## Chlorocebus sabaeus Kinesin light chain 4 (KLC4)

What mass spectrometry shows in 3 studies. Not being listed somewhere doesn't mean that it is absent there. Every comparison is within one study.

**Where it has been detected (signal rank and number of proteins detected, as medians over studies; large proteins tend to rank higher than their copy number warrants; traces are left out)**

Vero E6 cells [rank 1700 of 6100 (1 study)]
Vero E6 cells (Chlorocebus sabaeus with Severe acute respiratory syndrome coronavirus 2) [rank 2100 of 5300 (2 studies, 1700 to 2500)]
COS-7 cells [rank 5400 of 7900 (1 study)]